# Chlorocebus sabaeus INF2 (Inverted formin, FH2 and WH2 domain containing) [A0A0D9RBI6]

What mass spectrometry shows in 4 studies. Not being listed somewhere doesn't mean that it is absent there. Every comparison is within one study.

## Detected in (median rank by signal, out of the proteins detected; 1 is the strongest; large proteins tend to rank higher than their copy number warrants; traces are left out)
• Vero E6 cells | #760 of 5100 (2 studies, 350 to 1200)
• Vero E6 cells (Chlorocebus sabaeus with Severe acute respiratory syndrome coronavirus 2) | #1000 of 4400 (3 studies, 480 to 1100)
• COS-7 cells | #2600 of 7900 (1 study)